**At5g28740 Tetratricopeptide repeat (TPR)-like superfamily protein in Arabidopsis thaliana**

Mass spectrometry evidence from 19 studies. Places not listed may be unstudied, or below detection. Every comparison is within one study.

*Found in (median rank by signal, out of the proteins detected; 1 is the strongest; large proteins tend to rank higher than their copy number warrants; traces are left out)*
  cultured cells; rank 1700 of 5100 (2 studies, 1300 to 2100)
  root; rank 2100 of 7100 (4 studies, 990 to 3100)
  leaf; rank 2000 of 4300 (1 study)
  cell suspension culture; rank 2500 of 4800 (1 study)
  whole plant; rank 2700 of 5600 (2 studies, 2400 to 3000)
  shoot; rank 2900 of 6000 (3 studies, 2000 to 3400)
  seedling; rank 2800 of 5400 (6 studies, 2100 to 3300)

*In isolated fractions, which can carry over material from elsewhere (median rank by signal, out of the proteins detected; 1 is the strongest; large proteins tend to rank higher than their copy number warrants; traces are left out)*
  cultured cells, clathrin-coated vesicles; rank 530 of 3400 (1 study)
  root, plasma membrane; rank 1100 of 4800 (1 study)

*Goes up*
  leaves of 28-day-old Arabidopsis thaliana plants; pNHP1 line vs wild type: 3.8x (n=3)
  leaves of 28-day-old Arabidopsis thaliana plants; pNHP2 line vs wild type: 3.6x (n=3)

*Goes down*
  Arabidopsis thaliana Col-0 plants; carbon starvation vs control with carbon: 3.4x (n=4)
  Arabidopsis thaliana plants; carbon starvation vs control with carbon, in atg5 knockout: 4.8x (n=4)
  Arabidopsis thaliana plants; nitrogen starvation vs control with nitrogen, in atg5 knockout: 1.6x (n=4)
  Arabidopsis thaliana plants; carbon starvation vs control with carbon, in atg7 knockout: 3.5x (n=4)
  Arabidopsis thaliana plants; carbon starvation vs control with carbon, in atg8 nine-gene mutant: 4.2x (n=4)